Title: ENTH domain-containing protein C794.11c (SPCC794.11c), Schizosaccharomyces pombe

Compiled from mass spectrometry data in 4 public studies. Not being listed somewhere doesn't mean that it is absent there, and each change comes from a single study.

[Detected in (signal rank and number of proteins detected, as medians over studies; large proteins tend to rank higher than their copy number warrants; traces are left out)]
cultured cells  rank 770 of 2400 (3 studies, 580 to 870)

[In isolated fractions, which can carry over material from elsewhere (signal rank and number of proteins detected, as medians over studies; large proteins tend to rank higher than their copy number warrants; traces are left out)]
cultured cells, culture medium  rank 150 of 2800 (1 study)

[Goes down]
thiamine (5 h, slp1 repression) vs 0 h [fission yeast p41-nmt1:slp1 cells grown in EMM]: 1.5-fold (n=4)
thiamine (6 h, slp1 repression) vs 0 h [fission yeast p41-nmt1:slp1 cells grown in EMM]: 1.9-fold (n=4)
phosphate starvation for 12 h vs phosphate-replete medium [culture medium of Schizosaccharomyces pombe cells grown in defined synthetic medium for 12 h]: 1.7-fold (n=3)